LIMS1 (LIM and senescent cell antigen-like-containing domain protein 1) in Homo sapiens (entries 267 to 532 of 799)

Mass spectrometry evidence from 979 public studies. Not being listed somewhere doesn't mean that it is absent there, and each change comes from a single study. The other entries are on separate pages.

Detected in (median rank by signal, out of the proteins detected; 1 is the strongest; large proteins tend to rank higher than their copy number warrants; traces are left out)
dental pulp stem cells; no. 1500 of 4400 (1 study)
lymph node perfusate; no. 850 of 1500 (1 study)
stem cell-derived cardiomyocyte aggregates; no. 1400 of 4000 (1 study)
astrocytes; no. 1400 of 4000 (3 studies, 870 to 1700)
kidney cortex; no. 1500 of 4600 (2 studies, 1400 to 1700)
muscle-tendon tissue; no. 1200 of 3000 (1 study)
SUM159PT cells; no. 1700 of 5600 (5 studies, 660 to 1900)
OV81.2 cells; no. 1900 of 7200 (1 study)
AGS cells; no. 1600 of 5300 (3 studies, 820 to 2000)
22Rv1 cells; no. 1800 of 6200 (2 studies, 1300 to 2200)
PANC-1 and stellate cell co-culture; no. 1100 of 2200 (1 study)
HCCLM3 cells; no. 1700 of 5800 (1 study)
KG-1a cells; no. 1800 of 6000 (1 study)
choroid plexus organoids; no. 1800 of 6300 (1 study)
colon mucosa; no. 1400 of 3700 (4 studies, 1300 to 1700)
ML-2 cells; no. 1700 of 5800 (1 study)
RCC4 cells; no. 1800 of 6300 (1 study)
SF188 cells; no. 1200 of 2800 (1 study)
THP-1 macrophages (Homo sapiens with Vaccinia virus); no. 1900 of 7200 (1 study)
prostate; no. 1200 of 2500 (3 studies, 420 to 2500)
tumor-associated macrophages; no. 1600 of 4700 (2 studies, 860 to 2300)
CaOV3 cells; no. 1600 of 5000 (1 study)
glioma stem cells; no. 2100 of 8500 (2 studies, 1800 to 2500)
craniopharyngioma; no. 1400 of 3600 (1 study)
NB4 cells; no. 1600 of 4900 (2 studies, 1500 to 1700)
A549 cells (Homo sapiens with Influenza A virus); no. 2100 of 8600 (3 studies, 1600 to 4500)
DLD-1 cells; no. 1500 of 4200 (8 studies, middle half 1400 to 2700)
intrahepatic cholangiocarcinoma cell lines; no. 1200 of 2700 (1 study)
T cells; no. 1500 of 4000 (3 studies, 700 to 2600)
UT-7 cells; no. 1800 of 5900 (1 study)
kidney organoids; no. 1400 of 3800 (2 studies, 1400 to 1500)
skin; no. 1400 of 3600 (8 studies, middle half 1000 to 1900)
SW1990 cells; no. 2000 of 7000 (1 study)
pancreas; no. 1900 of 6200 (3 studies, 1800 to 4300)
meningioma; no. 940 of 1600 (2 studies, 410 to 1500)
thyroid; no. 1000 of 1900 (1 study)
786-O cells; no. 950 of 1600 (1 study)
leukemic stem/progenitor cells; no. 2100 of 7800 (1 study)
cardiac organoids; no. 1700 of 5200 (2 studies, 1400 to 2000)
SIG-M5 cells; no. 1800 of 5800 (1 study)
SD-1 cells; no. 1800 of 5700 (1 study)
PL-21 cells; no. 1800 of 5700 (1 study)
GAMG cells; no. 2000 of 7000 (2 studies, 1800 to 2200)
colorectal tumor; no. 1500 of 4000 (5 studies, 920 to 2500)
SET-2 cells; no. 1800 of 5900 (1 study)
intervertebral disc; no. 890 of 1400 (1 study)
ileum; no. 1400 of 3500 (1 study)
fibroblastic foci; no. 1200 of 2700 (1 study)
HPAF-II cells; no. 1500 of 3800 (2 studies, 1100 to 1800)
mammary epithelial and breast cancer cell lines; no. 1600 of 4300 (1 study)
NCI-H660 cells; no. 2300 of 9500 (1 study)
LS180 cells; no. 2500 of 11000 (1 study)
activated CD4+ T cells; no. 1400 of 3400 (1 study)
low-density neutrophils; no. 1400 of 3200 (1 study)
giant cell tumor of bone cells; no. 2000 of 7000 (1 study)
kidney; no. 1400 of 3200 (5 studies, 830 to 1800)
monocytes; no. 1300 of 3000 (3 studies, 700 to 2100)
OCI-AML2 cells; no. 1800 of 5200 (2 studies, 1600 to 1900)
osteosarcoma cells; no. 2100 of 7100 (1 study)
liver; no. 1700 of 4700 (17 studies, middle half 1300 to 2500)
H460 cells; no. 2000 of 6500 (1 study)
PLB-985 cells; no. 1900 of 5900 (1 study)
HPAC cells; no. 1600 of 4300 (2 studies, 1200 to 2000)
olfactory bulb; no. 1400 of 3300 (1 study)
Panc 10.05 cells; no. 1800 of 5500 (1 study)
differentiated neural progenitor cells; no. 1900 of 5900 (1 study)
OCI-AML5 cells; no. 1900 of 5900 (1 study)
glioblastoma cells; no. 2100 of 6800 (4 studies, 1500 to 2800)
LP-1 cells; no. 2300 of 8100 (1 study)
iPSC-derived midbrain dopaminergic neurons; no. 2100 of 6800 (2 studies, 2000 to 2100)
A431/CCKBR cells; no. 1500 of 3500 (1 study)
Panc-1 cells; no. 1900 of 5900 (7 studies, 1000 to 3500)
H4 cells; no. 1800 of 5100 (1 study)
oral squamous cell carcinoma; no. 1700 of 4600 (1 study)
pelvis; no. 1900 of 5400 (1 study)
monocytes (Homo sapiens with Zika virus); no. 1400 of 2800 (1 study)
A549 cells; no. 2100 of 6500 (24 studies, middle half 1600 to 2400)
SNU-387 cells; no. 2100 of 6300 (2 studies, 1500 to 2600)
H1299 cells; no. 2200 of 7300 (3 studies, 2100 to 4200)
skeletal muscle; no. 1400 of 2800 (6 studies, 830 to 1900)
NB1 cells; no. 2400 of 8300 (2 studies, 1900 to 2800)
BT-20 cells; no. 2400 of 8100 (1 study)
Caco-2 cells; no. 2000 of 6000 (4 studies, 1700 to 4500)
Caco-2 cells (Homo sapiens with Severe acute respiratory syndrome coronavirus 2); no. 1800 of 4900 (3 studies, 1700 to 2500)
embryoid bodies; no. 2200 of 7200 (1 study)
SW48 cells; no. 1500 of 3400 (1 study)
lung adenocarcinoma cells; no. 2200 of 7100 (2 studies, 1500 to 3000)
high-grade glioma; no. 1800 of 4600 (1 study)
EOL-1 cells; no. 2000 of 5900 (1 study)
cholangiocytes; no. 2300 of 7500 (1 study)
HMEC-1 cells; no. 1500 of 3300 (1 study)
SKOV3-IP1 cells; no. 2100 of 6300 (1 study)
Mast97 cells; no. 2500 of 8700 (1 study)
MFM223 and MDA-MB-231 cells; no. 2200 of 6900 (1 study)
gastric cancer cell lines; no. 2300 of 7500 (1 study)
white matter; no. 1900 of 5200 (2 studies, 1400 to 2500)
MDA-MB-231 cells; no. 1900 of 5000 (26 studies, middle half 1700 to 2300)
HPDE cells; no. 1400 of 2500 (1 study)
THP-1 cells (Homo sapiens with Mycobacterium marinum); no. 1500 of 3100 (1 study)
Ishikawa cells; no. 2000 of 5400 (2 studies, 1900 to 2000)
N/TERT keratinocytes; no. 1900 of 4700 (1 study)
Calu-3 cells; no. 2300 of 7400 (1 study)
iPSC-derived neural cells; no. 2500 of 8300 (1 study)
head and neck squamous cell carcinoma tumor; no. 2600 of 9200 (1 study)
LS1034 cells; no. 2400 of 7900 (1 study)
MCF10A cells; no. 2100 of 5600 (7 studies, 1000 to 4300)
RC-K8 cells; no. 2400 of 7800 (1 study)
KM12C cells; no. 2300 of 6800 (1 study)
brainstem; no. 1800 of 4000 (1 study)
K562 cells; no. 2200 of 6000 (20 studies, middle half 1900 to 2500)
cardiac microtissue; no. 1600 of 3300 (1 study)
iPSC-derived neuronal cells; no. 2400 of 7600 (1 study)
BT-549 cells; no. 2300 of 7000 (3 studies, 2200 to 3100)
peripheral blood AML blasts; no. 2100 of 5500 (1 study)
ES-2 cells; no. 1900 of 4800 (1 study)
placenta; no. 1400 of 2500 (1 study)
ascending colon; no. 1300 of 2300 (1 study)
acute myeloid leukemia cells; no. 1800 of 4300 (1 study)
RKO cells; no. 2400 of 7000 (5 studies, 2300 to 3300)
skin-derived mast cells; no. 1800 of 4100 (1 study)
left atrial appendage; no. 1300 of 2200 (1 study)
LM2 cells; no. 2400 of 7400 (1 study)
naive T cells; no. 2100 of 5400 (1 study)
chronic lymphocytic leukemia cells; no. 1800 of 4000 (2 studies, 1500 to 2100)
SK-MEL-239 cells; no. 1900 of 4700 (1 study)
SUIT-2 cells; no. 1400 of 2500 (1 study)
skeletal muscle fibers; no. 1400 of 2500 (2 studies, 790 to 2100)
MM.1S cells; no. 2300 of 6400 (6 studies, 1500 to 3500)
Flp-In T-REx 293 cells; no. 2600 of 8300 (1 study)
neural progenitor cells; no. 2300 of 6500 (2 studies, 1800 to 2800)
coronary artery smooth muscle cells; no. 1800 of 3800 (1 study)
A549 cells (Homo sapiens with Human adenovirus C serotype 5); no. 2200 of 5600 (1 study)
MAST109 cells; no. 2700 of 8700 (1 study)
NIH:OVCAR-3 cells; no. 2000 of 4900 (1 study)
H441 cells; no. 2500 of 7700 (2 studies, 2500 to 2600)
Ewing sarcoma xenograft tumors (Homo sapiens with Mus musculus); no. 2200 of 5600 (1 study)
IGROV1 cells; no. 2100 of 5200 (1 study)
PSN1 cells; no. 2700 of 8900 (1 study)
SaOS-2 cells; no. 2400 of 7000 (1 study)
rectal cancer; no. 1800 of 4000 (1 study)
HCT116 cells; no. 2300 of 6300 (21 studies, middle half 2000 to 3000)
NCI-H838 cells; no. 1600 of 3100 (1 study)
amniotic fluid cells; no. 1500 of 2700 (1 study)
Caki-1 cells; no. 1400 of 2200 (1 study)
A2780 cells; no. 2300 of 6100 (4 studies, 1400 to 3400)
OVSAHO cells; no. 2100 of 5000 (1 study)
induced regulatory T cells; no. 1700 of 3500 (1 study)
trophectoderm-like cells; no. 2800 of 8600 (1 study)
RMG-1 cells; no. 1500 of 2500 (1 study)
proximal tubular epithelial cells; no. 2400 of 6400 (1 study)
hepatocyte spheroids; no. 1800 of 3700 (1 study)
induced hepatocytes; no. 2300 of 5900 (1 study)
SK-MEL-28 cells; no. 3100 of 11000 (1 study)
NT2-D1 cells; no. 2100 of 4800 (1 study)
hTERT-BJ-5ta fibroblasts; no. 1500 of 2300 (1 study)
lymphoma cell lines; no. 2900 of 9100 (1 study)
JeKo-1 cells; no. 2200 of 5500 (1 study)
SK-HEP-1 cells; no. 1800 of 3600 (1 study)
DKFZ-BT66 cells; no. 2300 of 5700 (1 study)
tumor pericytes; no. 2300 of 5600 (1 study)
NCI-H1568 cells; no. 2600 of 7200 (1 study)
AsPC-1 cells; no. 1900 of 4000 (3 studies, 1300 to 1900)
BeWo b30 cells; no. 1900 of 4000 (1 study)
CD4+ CAR-T cells; no. 2200 of 5100 (1 study)
RH36 cells; no. 2000 of 4300 (1 study)
cerebral cortex; no. 2400 of 6200 (2 studies, 2300 to 2500)
MOLT-4 cells; no. 2200 of 5000 (1 study)
anus; no. 1600 of 2600 (1 study)
HAP1 cells; no. 2600 of 7100 (10 studies, middle half 2200 to 3300)
iPSC-derived cardiomyocytes; no. 2400 of 6200 (5 studies, 2000 to 4000)
myospheres; no. 1500 of 2500 (1 study)
MelJuSo cells; no. 2500 of 6700 (1 study)
anterior lens capsule; no. 2300 of 5500 (1 study)
HT-29 cells; no. 2800 of 8000 (4 studies, 1600 to 4100)
pancreatic cancer cell lines; no. 1800 of 3500 (1 study)
A549-ACE2 cells; no. 2400 of 5700 (3 studies, 1700 to 3100)
KCNR cells; no. 2900 of 8700 (1 study)
PC-3 cells; no. 2700 of 7200 (6 studies, 1400 to 3400)
frontal cortex; no. 2300 of 5500 (2 studies, 1900 to 2800)
induced pluripotent stem cells; no. 2800 of 7800 (11 studies, middle half 2500 to 3200)
LN-229 cells; no. 1700 of 2900 (1 study)
THP-1 cells (Homo sapiens with Semliki Forest virus); no. 2200 of 4900 (1 study)
vertebra; no. 2400 of 5700 (1 study)
EBC-1 cells; no. 2700 of 7100 (1 study)
hepatocytes; no. 2100 of 4300 (2 studies, 1400 to 2800)
testis; no. 2400 of 5700 (1 study)
1321N1 cells; no. 3300 of 11000 (1 study)
pheochromocytoma cells; no. 1900 of 3600 (1 study)
OPM-2 cells; no. 2900 of 8100 (1 study)
QBI-293 cells; no. 2700 of 7000 (1 study)
triple-negative breast cancer cells; no. 1500 of 2300 (1 study)
SW1463 cells; no. 3000 of 8600 (1 study)
HEK293 cells; no. 2700 of 7100 (27 studies, middle half 2100 to 3500)
cultured breast cell line; no. 2700 of 6900 (1 study)
epithelium overlying fibroblastic foci; no. 1600 of 2500 (1 study)
cultured cancer cells; no. 2900 of 8300 (1 study)
Calu-3 cells (Homo sapiens with Severe acute respiratory syndrome coronavirus 2); no. 2800 of 7400 (3 studies, 2200 to 3000)
iPSC-derived midbrain progenitor cells; no. 2600 of 6700 (1 study)
HepaRG cells; no. 1600 of 2300 (2 studies, 1500 to 1600)
LS174T cells; no. 2200 of 4700 (2 studies, 1500 to 2900)
exocrine pancreas parenchyma; no. 1600 of 2500 (1 study)
HEK293T cells; no. 2600 of 6300 (27 studies, middle half 2000 to 3400)
D283 Med cells; no. 3200 of 9600 (1 study)
urothelial cells; no. 2800 of 7500 (1 study)
T-REx-293 cells; no. 3100 of 8900 (1 study)
MCF7 and T47D cells; no. 2800 of 7400 (1 study)
urothelial cells (Homo sapiens with BK polyomavirus); no. 2800 of 7500 (1 study)
U251 cells; no. 2400 of 5400 (3 studies, 2000 to 2500)
HFF-1 cells (Homo sapiens with Human betaherpesvirus 5); no. 2300 of 5100 (1 study)
AML cells; no. 2600 of 6000 (3 studies, 2200 to 3100)
T24 cells; no. 2900 of 7700 (2 studies, 2500 to 3300)
HEK293T cells (Homo sapiens with Severe acute respiratory syndrome coronavirus 2); no. 2400 of 5200 (1 study)
A549-ACE2 cells (Homo sapiens with Severe acute respiratory syndrome-related coronavirus); no. 2500 of 5700 (1 study)
OCI-Ly1 cells; no. 3000 of 7900 (1 study)
blastocyst; no. 2500 of 5800 (1 study)
colorectal adenoma; no. 2400 of 5200 (2 studies, 2000 to 2800)
A549 cells (Homo sapiens with Influenza B virus); no. 2400 of 5300 (1 study)
HL-60 cells; no. 2500 of 5500 (4 studies, 870 to 3600)
ERα-CALUX cells; no. 2300 of 4700 (1 study)
PL45 cells; no. 1700 of 2500 (1 study)
MOLM-13 cells; no. 2600 of 5800 (3 studies, 1600 to 2800)
telencephalic organoids; no. 2600 of 5900 (1 study)
QH cells; no. 2000 of 3500 (1 study)
sperm; no. 2700 of 6300 (2 studies, 1800 to 3600)
breast tumor; no. 2400 of 5000 (2 studies, 1500 to 3300)
OVCAR-8 cells; no. 2600 of 6000 (1 study)
HepG2 cells; no. 2800 of 7000 (16 studies, middle half 1900 to 3100)
SCC61 cells; no. 2000 of 3300 (1 study)
sonicate fluid; no. 1800 of 2700 (1 study)
UM-UC-3 cells; no. 2200 of 4100 (2 studies, 2100 to 2300)
A549 cells (Homo sapiens with Severe acute respiratory syndrome coronavirus 2); no. 2100 of 3600 (3 studies, 1900 to 2200)
NCI-H2030 cells; no. 2600 of 5600 (2 studies, 2200 to 3000)
Jurkat cells; no. 2800 of 6500 (11 studies, middle half 2200 to 3700)
MDA-MB-468 cells; no. 2800 of 6700 (3 studies, 2300 to 3000)
retinal pigment epithelium; no. 2900 of 7100 (1 study)
Hs 766T cells; no. 1800 of 2700 (1 study)
skull; no. 2500 of 5100 (1 study)
BxPC-3 cells; no. 2000 of 3300 (3 studies, 1500 to 2000)
A549-ACE2 cells (Homo sapiens with Severe acute respiratory syndrome coronavirus 2); no. 2600 of 5700 (3 studies, 1500 to 3000)
SCC13 cells; no. 2300 of 4400 (1 study)
CD8+ CAR-T cells; no. 2800 of 6400 (1 study)
H1792 cells; no. 1900 of 2900 (1 study)
T-ALL cells; no. 3100 of 7500 (1 study)
prefrontal cortex; no. 3300 of 8500 (1 study)
OVCAR-3 cells; no. 3300 of 8700 (2 studies, 3200 to 3500)
iPSC-derived neurons; no. 3200 of 8100 (3 studies, 2700 to 3800)
MIA PaCa-2 cells; no. 2800 of 6100 (7 studies, 2600 to 3400)
induced neurons; no. 3200 of 7600 (3 studies, 3000 to 4200)
skin organoid epidermis; no. 3000 of 7100 (1 study)
A375 cells; no. 2800 of 6100 (9 studies, middle half 2400 to 3300)
esophagus; no. 2800 of 5900 (2 studies, 2700 to 3000)
OKF6/TERT1 cells; no. 2400 of 4100 (1 study)
SK-N-BE(2) cells (Homo sapiens with Human alphaherpesvirus 3); no. 2800 of 5600 (1 study)
BT-474 cells; no. 2900 of 6100 (3 studies, 2300 to 3100)
dermal microvascular endothelial cells; no. 3000 of 6700 (2 studies, 1500 to 4600)
SH-SY5Y cells; no. 3200 of 7500 (11 studies, middle half 2500 to 3700)
MV4-11 cells; no. 3000 of 6300 (6 studies, 1900 to 4000)
dorsolateral prefrontal cortex; no. 2000 of 2800 (1 study)
trophoblast stem cells; no. 2500 of 4400 (1 study)
neural stem cells; no. 3400 of 8400 (2 studies, 950 to 5900)
LNCaP cells; no. 3000 of 6500 (4 studies, 1900 to 3400)
NCI-H929 cells; no. 3500 of 8500 (1 study)
hESC-derived organoids; no. 3200 of 7200 (1 study)
KM12SM cells; no. 3100 of 6700 (1 study)
mammary xenograft tumor (Homo sapiens with Mus musculus); no. 3400 of 8100 (1 study)
A549 cells (Homo sapiens with Simian adenovirus Y25 with Severe acute respiratory syndrome coronavirus 2); no. 3000 of 6400 (1 study)